== Homo sapiens CALHM6 (Calcium homeostasis modulator protein 6) [Q5R3K3] ==

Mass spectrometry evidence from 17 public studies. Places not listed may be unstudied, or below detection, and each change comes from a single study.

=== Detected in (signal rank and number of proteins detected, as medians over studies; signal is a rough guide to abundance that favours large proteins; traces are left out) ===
monocyte-derived macrophages	#630 of 3700 (4 studies, 270 to 1000)
macrophages	#1400 of 3600 (2 studies, 1200 to 1600)
pleura	#2000 of 5500 (1 study)
pancreatic tumor	#4700 of 7600 (1 study)

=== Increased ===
interferon gamma vs untreated, in cultured human brain endothelial cells: quantified only in Brain IFNγ (n=3)
interferon gamma vs untreated, in cultured human cardiac endothelial cells: quantified only in Cardiac IFNγ (n=3)
interferon gamma vs untreated, in cultured human umbilical vein endothelial cells: quantified only in HUVEC IFNγ (n=3)
IFNγ plus LPS (48 h) vs untreated, in macrophages differentiated from human induced pluripotent stem cells: quantified only in M1 IFNγ+LPS (n=3)
IFNγ plus LPS vs IL-4 (48 h), in macrophages differentiated from human induced pluripotent stem cells: quantified only in M1 IFNγ+LPS (n=3)
LPS (6 h) vs unstimulated, in human iPSC-derived macrophages (KOLF2 line) differentiated in culture: 1.9-fold (n=3)
LPS (24 h) vs unstimulated, in human iPSC-derived macrophages (KOLF2 line) differentiated in culture: 3.6-fold (n=3)
MYLIP knockdown vs non-targeting control, in lysosomes isolated by Lyso-IP from human K562 CRISPRi cells (total lysosomal extract): 9.8-fold (n=3)
large cell carcinoma vs adenocarcinoma, in early-stage non-small cell lung cancer tumours: 1.8-fold (n=22)
large cell neuroendocrine carcinoma vs adenocarcinoma, in early-stage non-small cell lung cancer tumours: 2.1-fold (n=10)
interferon gamma (M1 polarisation) vs M-CSF-only control, in surface proteins of human monocyte-derived macrophages differentiated in culture from CD14+ blood monocytes: 190-fold (n=2)
LPS + IFNγ (48 h) vs PBS control, in PMA-differentiated human THP-1 macrophages: 53-fold (n=4)
M1-like polarization (IFN-gamma + LPS) vs M0 macrophages, in PMA-differentiated human THP-1 macrophages: quantified only in M1 (n=3)

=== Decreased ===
ATP6V1E1 knockdown vs non-targeting control, in lysosomes isolated by Lyso-IP from human K562 CRISPRi cells (total lysosomal extract): 1.6-fold (n=3)
M2a (M-CSF, then IL-4 and IL-13) vs M1 (GM-CSF, then LPS and IFN-γ), in primary human monocyte-derived macrophages differentiated in vitro from blood CD14+ monocytes: quantified only in M1 (n=4)
metformin vs no metformin, both with IFN-gamma, in human monocyte-derived macrophages: 1.9-fold (n=8)
IFN-γ (48 h) vs no IFN-γ, both with negative control siRNA, in human NCI-H1944 lung adenocarcinoma cells: 1.3-fold (n=3)